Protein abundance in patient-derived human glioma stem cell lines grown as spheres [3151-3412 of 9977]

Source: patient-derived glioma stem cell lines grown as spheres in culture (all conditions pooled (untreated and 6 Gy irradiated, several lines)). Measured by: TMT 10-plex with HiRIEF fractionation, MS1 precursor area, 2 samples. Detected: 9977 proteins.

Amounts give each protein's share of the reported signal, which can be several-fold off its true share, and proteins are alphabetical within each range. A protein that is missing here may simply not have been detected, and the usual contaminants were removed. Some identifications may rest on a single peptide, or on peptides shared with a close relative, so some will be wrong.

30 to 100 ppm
Symbol	Accession	Description
AAMP	Q13685	Angio-associated migratory cell protein
ABCB7	O75027	Iron-sulfur clusters transporter ABCB7, mitochondrial
ABHD14B	Q96IU4	Putative protein-lysine deacylase ABHD14B
ACIN1	Q9UKV3	Apoptotic chromatin condensation inducer in the nucleus
ACSL4	O60488	Long-chain-fatty-acid--CoA ligase 4
ADGRE5	P48960	Adhesion G protein-coupled receptor E5
ADGRL2	O95490	Adhesion G protein-coupled receptor L2
ADO	Q96SZ5	2-aminoethanethiol dioxygenase
ALG2	Q9H553	Alpha-1,3/1,6-mannosyltransferase ALG2
ANAPC7	Q9UJX3	Anaphase-promoting complex subunit 7
ANKRD44	Q8N8A2	Serine/threonine-protein phosphatase 6 regulatory ankyrin repeat subunit B
ANKS1A	Q92625	Ankyrin repeat and SAM domain-containing protein 1A
ARHGAP31	Q2M1Z3	Rho GTPase-activating protein 31
ARHGEF18	Q6ZSZ5	Rho guanine nucleotide exchange factor 18
ARPIN	Q7Z6K5	Arpin
ASF1A	Q9Y294	Histone chaperone ASF1A
ATG7	O95352	Ubiquitin-like modifier-activating enzyme ATG7
ATXN7L3B	Q96GX2	Ataxin-7-like protein 3B
BAD	Q92934	Bcl2-associated agonist of cell death
BASP1	P80723	Brain acid soluble protein 1
BCAT2	O15382	Branched-chain-amino-acid aminotransferase, mitochondrial
BIN3	Q9NQY0	Bridging integrator 3
C1orf174	Q8IYL3	UPF0688 protein C1orf174
CALCOCO1	Q9P1Z2	Calcium-binding and coiled-coil domain-containing protein 1
CD99	P14209	CD99 antigen
CDC40	O60508	Pre-mRNA-processing factor 17
CDK12	Q9NYV4	Cyclin-dependent kinase 12
CDKN2AIPNL	Q96HQ2	CDKN2AIP N-terminal-like protein
CEND1	Q8N111	Cell cycle exit and neuronal differentiation protein 1
CENPC	Q03188	Centromere protein C
CEP131	Q9UPN4	Centrosomal protein of 131 kDa
CEP170	Q5SW79	Centrosomal protein of 170 kDa
CEP192	Q8TEP8	Centrosomal protein of 192 kDa
CEP44	Q9C0F1	Centrosomal protein of 44 kDa
CETN2	P41208	Centrin-2
CHMP1B	Q7LBR1	Charged multivesicular body protein 1b
CHMP2A	O43633	Charged multivesicular body protein 2a
CIZ1	Q9ULV3	Cip1-interacting zinc finger protein
CLPP	Q16740	ATP-dependent Clp protease proteolytic subunit, mitochondrial
CMSS1	Q9BQ75	Protein CMSS1
CMTR1	Q8N1G2	Cap-specific mRNA (nucleoside-2'-O-)-methyltransferase 1
CNOT10	Q9H9A5	CCR4-NOT transcription complex subunit 10
CNTNAP1	P78357	Contactin-associated protein 1
COG4	Q9H9E3	Conserved oligomeric Golgi complex subunit 4
COX20	Q5RI15	Cytochrome c oxidase assembly protein COX20, mitochondrial
COX7A2L	O14548	Cytochrome c oxidase subunit 7A2-like, mitochondrial
CRNKL1	Q9BZJ0	Crooked neck-like protein 1
CROT	Q9UKG9	Peroxisomal carnitine O-octanoyltransferase
CSTF2	P33240	Cleavage stimulation factor subunit 2
CTBP2	P56545	C-terminal-binding protein 2
CTPS2	Q9NRF8	CTP synthase 2
CUL4A	Q13619	Cullin-4A
CYFIP2	Q96F07	Cytoplasmic FMR1-interacting protein 2
DAP	P51397	Death-associated protein 1
DCAF13	Q9NV06	DDB1- and CUL4-associated factor 13
DDX41	Q9UJV9	Probable ATP-dependent RNA helicase DDX41
DERA	Q9Y315	Deoxyribose-phosphate aldolase
DGUOK	Q16854	Deoxyguanosine kinase, mitochondrial
DHX29	Q7Z478	ATP-dependent RNA helicase DHX29
DIDO1	Q9BTC0	Death-inducer obliterator 1
DIMT1	Q9UNQ2	Dimethyladenosine transferase
DIP2B	Q9P265	Disco-interacting protein 2 homolog B
DLGAP4	Q9Y2H0	Disks large-associated protein 4
DNTTIP2	Q5QJE6	Deoxynucleotidyltransferase terminal-interacting protein 2
DPH5	Q9H2P9	Diphthine methyl ester synthase
DRG2	P55039	Developmentally-regulated GTP-binding protein 2
DYNC2H1	Q8NCM8	Cytoplasmic dynein 2 heavy chain 1
ECHDC1	Q9NTX5	Ethylmalonyl-CoA decarboxylase
EHMT2	Q96KQ7	Histone-lysine N-methyltransferase EHMT2
EPB41	P11171	Protein 4.1
EPB41L2	O43491	Band 4.1-like protein 2
EPS15	P42566	Epidermal growth factor receptor substrate 15
ERI1	Q8IV48	3'-5' exoribonuclease 1
ESYT1	Q9BSJ8	Extended synaptotagmin-1
EXOC5	O00471	Exocyst complex component 5
EXOC7	Q9UPT5	Exocyst complex component 7
EXOC8	Q8IYI6	Exocyst complex component 8
FAM111B	Q6SJ93	Serine protease FAM111B
FAM91A1	Q658Y4	Protein FAM91A1
FASTKD5	Q7L8L6	FAST kinase domain-containing protein 5, mitochondrial
FKBP7	Q9Y680	Peptidyl-prolyl cis-trans isomerase FKBP7
FN3KRP	Q9HA64	Ketosamine-3-kinase
FRG1	Q14331	Protein FRG1
FSTL1	Q12841	Follistatin-related protein 1
GAB1	Q13480	GRB2-associated-binding protein 1
GAS7	O60861	Growth arrest-specific protein 7
GBF1	Q92538	Golgi-specific brefeldin A-resistance guanine nucleotide exchange factor 1
GCDH	Q92947	Glutaryl-CoA dehydrogenase, mitochondrial
GEM	P55040	GTP-binding protein GEM
GEMIN6	Q8WXD5	Gem-associated protein 6
GFPT2	O94808	Glutamine--fructose-6-phosphate aminotransferase [isomerizing] 2
GM2A	P17900	Ganglioside GM2 activator
GPALPP1	Q8IXQ4	GPALPP motifs-containing protein 1
GPS2	Q13227	G protein pathway suppressor 2
GTF3C2	Q8WUA4	General transcription factor 3C polypeptide 2
GTPBP10	A4D1E9	GTP-binding protein 10
GYS1	P13807	Glycogen [starch] synthase, muscle
HDAC6	Q9UBN7	Protein deacetylase HDAC6
HDHD2	Q9H0R4	Haloacid dehalogenase-like hydrolase domain-containing protein 2
HELLS	Q9NRZ9	Lymphoid-specific helicase
HIKESHI	Q53FT3	Protein Hikeshi
HMGCR	P04035	3-hydroxy-3-methylglutaryl-coenzyme A reductase
ICMT	O60725	Protein-S-isoprenylcysteine O-methyltransferase
IFNGR1	P15260	Interferon gamma receptor 1
IFT56	A0AVF1	Intraflagellar transport protein 56
IFT81	Q8WYA0	Intraflagellar transport protein 81 homolog
IGFBP3	P17936	Insulin-like growth factor-binding protein 3
IGFBP5	P24593	Insulin-like growth factor-binding protein 5
INPP5K	Q9BT40	Inositol polyphosphate 5-phosphatase K
INSIG2	Q9Y5U4	Insulin-induced gene 2 protein
IQSEC2	Q5JU85	IQ motif and SEC7 domain-containing protein 2
ISCA2	Q86U28	Iron-sulfur cluster assembly 2 homolog, mitochondrial
ITGA6	P23229	Integrin alpha-6
ITSN2	Q9NZM3	Intersectin-2
IWS1	Q96ST2	Protein IWS1 homolog
JAG1	P78504	Protein jagged-1
JMJD6	Q6NYC1	Bifunctional arginine demethylase and lysyl-hydroxylase JMJD6
KEAP1	Q14145	Kelch-like ECH-associated protein 1
KIAA1191	Q96A73	Putative monooxygenase p33MONOX
KIRREL1	Q96J84	Kin of IRRE-like protein 1
LEO1	Q8WVC0	RNA polymerase-associated protein LEO1
LIG4	P49917	DNA ligase 4
LIPA	P38571	Lysosomal acid lipase/cholesteryl ester hydrolase
LRRTM2	O43300	Leucine-rich repeat transmembrane neuronal protein 2
LUZP1	Q86V48	Leucine zipper protein 1
LZIC	Q8WZA0	Protein LZIC
MAD1L1	Q9Y6D9	Mitotic spindle assembly checkpoint protein MAD1
MAP3K15	Q6ZN16	Mitogen-activated protein kinase kinase kinase 15
MATN2	O00339	Matrilin-2
MCCC1	Q96RQ3	Methylcrotonoyl-CoA carboxylase subunit alpha, mitochondrial
MCMBP	Q9BTE3	Mini-chromosome maintenance complex-binding protein
MCRIP1	C9JLW8	Mapk-regulated corepressor-interacting protein 1
MCU	Q8NE86	Calcium uniporter protein, mitochondrial
METTL5	Q9NRN9	rRNA N(6)-adenosine-methyltransferase METTL5
MFN2	O95140	Mitofusin-2
MINPP1	Q9UNW1	Multiple inositol polyphosphate phosphatase 1
MIX23	Q4VC31	Protein MIX23
MKI67	P46013	Proliferation marker protein Ki-67
MOV10	Q9HCE1	Helicase MOV-10
MPHOSPH10	O00566	U3 small nucleolar ribonucleoprotein protein MPP10
MPHOSPH8	Q99549	M-phase phosphoprotein 8
MRFAP1L1	Q96HT8	MORF4 family-associated protein 1-like 1
MRPL19	P49406	Large ribosomal subunit protein bL19m
MRPL53	Q96EL3	Large ribosomal subunit protein mL53
MRPS2	Q9Y399	Small ribosomal subunit protein uS2m
MRPS25	P82663	Small ribosomal subunit protein mS25
MYD88	Q99836	Myeloid differentiation primary response protein MyD88
NAB2	Q15742	NGFI-A-binding protein 2
NCEH1	Q6PIU2	Neutral cholesterol ester hydrolase 1
NDUFA12	Q9UI09	NADH dehydrogenase [ubiquinone] 1 alpha subcomplex subunit 12
NDUFAF4	Q9P032	NADH dehydrogenase [ubiquinone] 1 alpha subcomplex assembly factor 4
NDUFS2	O75306	NADH dehydrogenase [ubiquinone] iron-sulfur protein 2, mitochondrial
NRM	Q8IXM6	Nurim
NUDT9	Q9BW91	ADP-ribose pyrophosphatase, mitochondrial
NUP88	Q99567	Nuclear pore complex protein Nup88
OARD1	Q9Y530	ADP-ribose glycohydrolase OARD1
OGFOD1	Q8N543	Prolyl 3-hydroxylase OGFOD1
OSCP1	Q8WVF1	Protein OSCP1
PALLD	Q8WX93	Palladin
PALS2	Q9NZW5	Protein PALS2
PDXDC1	Q6P996	Pyridoxal-dependent decarboxylase domain-containing protein 1
PET100	P0DJ07	Protein PET100 homolog, mitochondrial
PHF3	Q92576	PHD finger protein 3
PIK3C2A	O00443	Phosphatidylinositol 4-phosphate 3-kinase C2 domain-containing subunit alpha
PIP4K2C	Q8TBX8	Phosphatidylinositol 5-phosphate 4-kinase type-2 gamma
PITHD1	Q9GZP4	PITH domain-containing protein 1
PITPNM2	Q9BZ72	Membrane-associated phosphatidylinositol transfer protein 2
PLA2G4A	P47712	Cytosolic phospholipase A2
PLEKHF2	Q9H8W4	Pleckstrin homology domain-containing family F member 2
PMVK	Q15126	Phosphomevalonate kinase
PNPO	Q9NVS9	Pyridoxine-5'-phosphate oxidase
POGK	Q9P215	Pogo transposable element with KRAB domain
POLR1E	Q9GZS1	DNA-directed RNA polymerase I subunit RPA49
POLR2C	P19387	DNA-directed RNA polymerase II subunit RPB3
PPAN	Q9NQ55	Suppressor of SWI4 1 homolog
PPP2R1B	P30154	Serine/threonine-protein phosphatase 2A 65 kDa regulatory subunit A beta isoform
PPP4C	P60510	Serine/threonine-protein phosphatase 4 catalytic subunit
PPP4R3A	Q6IN85	Serine/threonine-protein phosphatase 4 regulatory subunit 3A
PRAF2	O60831	PRA1 family protein 2
PREPL	Q4J6C6	Prolyl endopeptidase-like
PRIM1	P49642	DNA primase small subunit
PRIM2	P49643	DNA primase large subunit
PSMG3	Q9BT73	Proteasome assembly chaperone 3
PTGFRN	Q9P2B2	Prostaglandin F2 receptor negative regulator
QPCTL	Q9NXS2	Glutaminyl-peptide cyclotransferase-like protein
RAB11B	Q15907	Ras-related protein Rab-11B
RAB12	Q6IQ22	Ras-related protein Rab-12
RAB27A	P51159	Ras-related protein Rab-27A
RAB33A	Q14088	Ras-related protein Rab-33A
RAB3A	P20336	Ras-related protein Rab-3A
RBBP5	Q15291	Retinoblastoma-binding protein 5
RBM15B	Q8NDT2	Putative RNA-binding protein 15B
RFC3	P40938	Replication factor C subunit 3
RGS14	O43566	Regulator of G-protein signaling 14
RHOG	P84095	Rho-related GTP-binding protein RhoG
RICTOR	Q6R327	Rapamycin-insensitive companion of mTOR
RIMOC1	A6NDU8	RAB7A-interacting MON1-CCZ1 complex subunit 1
RMDN3	Q96TC7	Regulator of microtubule dynamics protein 3
RPS6KA1	Q15418	Ribosomal protein S6 kinase alpha-1
RUSF1	Q96GQ5	RUS family member 1
SBF1	O95248	Myotubularin-related protein 5
SBF2	Q86WG5	Myotubularin-related protein 13
SCAF11	Q99590	Protein SCAF11
SCAF8	Q9UPN6	SR-related and CTD-associated factor 8
SEC24A	O95486	Protein transport protein Sec24A
SERPINB1	P30740	Leukocyte elastase inhibitor
SFSWAP	Q12872	Splicing factor, suppressor of white-apricot homolog
SH3BP4	Q9P0V3	SH3 domain-binding protein 4
SLC14A1	Q13336	Urea transporter 1
SLC35E3	Q7Z769	Solute carrier family 35 member E3
SLC4A7	Q9Y6M7	Sodium bicarbonate cotransporter 3
SMAP2	Q8WU79	Stromal membrane-associated protein 2
SMG1	Q96Q15	Serine/threonine-protein kinase SMG1
SMO	Q99835	Protein smoothened
SOX10	P56693	Transcription factor SOX-10
SOX5	P35711	Transcription factor SOX-5
SPCS1	Q9Y6A9	Signal peptidase complex subunit 1
SREK1	Q8WXA9	Splicing regulatory glutamine/lysine-rich protein 1
SRFBP1	Q8NEF9	Serum response factor-binding protein 1
SRPK1	Q96SB4	SRSF protein kinase 1
ST8SIA5	O15466	Alpha-2,8-sialyltransferase 8E
STAG1	Q8WVM7	Cohesin subunit SA-1
STK10	O94804	Serine/threonine-protein kinase 10
STX18	Q9P2W9	Syntaxin-18
STX4	Q12846	Syntaxin-4
SUGT1	Q9Y2Z0	Protein SGT1 homolog
SYNJ2BP	P57105	Synaptojanin-2-binding protein
TAF15	Q92804	TATA-binding protein-associated factor 2N
TAMM41	Q96BW9	Phosphatidate cytidylyltransferase, mitochondrial
TANGO6	Q9C0B7	Transport and Golgi organization protein 6 homolog
TBC1D24	Q9ULP9	TBC1 domain family member 24
THOC6	Q86W42	THO complex subunit 6
TIA1	P31483	Cytotoxic granule associated RNA binding protein TIA1
TIMMDC1	Q9NPL8	Complex I assembly factor TIMMDC1, mitochondrial
TMED2	Q15363	Transmembrane emp24 domain-containing protein 2
TMEM106B	Q9NUM4	Transmembrane protein 106B
TMEM209	Q96SK2	Transmembrane protein 209
TMEM214	Q6NUQ4	Transmembrane protein 214
TOLLIP	Q9H0E2	Toll-interacting protein
TOM1	O60784	Target of Myb1 membrane trafficking protein
TRIM2	Q9C040	Tripartite motif-containing protein 2
TRNT1	Q96Q11	CCA tRNA nucleotidyltransferase 1, mitochondrial
TRPS1	Q9UHF7	Zinc finger transcription factor Trps1
TSSC4	Q9Y5U2	U5 small nuclear ribonucleoprotein TSSC4
TTYH1	Q9H313	Protein tweety homolog 1
UBE2D2	P62837	Ubiquitin-conjugating enzyme E2 D2
UBE4B	O95155	Ubiquitin conjugation factor E4 B
UBL4A	P11441	Ubiquitin-like protein 4A
USP11	P51784	Ubiquitin carboxyl-terminal hydrolase 11
USP8	P40818	Ubiquitin carboxyl-terminal hydrolase 8
UTP14A	Q9BVJ6	U3 small nucleolar RNA-associated protein 14 homolog A
VPS33B	Q9H267	Vacuolar protein sorting-associated protein 33B
VTI1A	Q96AJ9	Vesicle transport through interaction with t-SNAREs homolog 1A
WDR3	Q9UNX4	WD repeat-containing protein 3
WIZ	O95785	Protein Wiz
WTAP	Q15007	Pre-mRNA-splicing regulator WTAP
XRCC4	Q13426	DNA repair protein XRCC4
YIPF5	Q969M3	Protein YIPF5
ZC3H13	Q5T200	Zinc finger CCCH domain-containing protein 13
ZFAND6	Q6FIF0	AN1-type zinc finger protein 6
ZNF292	O60281	Zinc finger protein 292
ZRANB2	O95218	Zinc finger Ran-binding domain-containing protein 2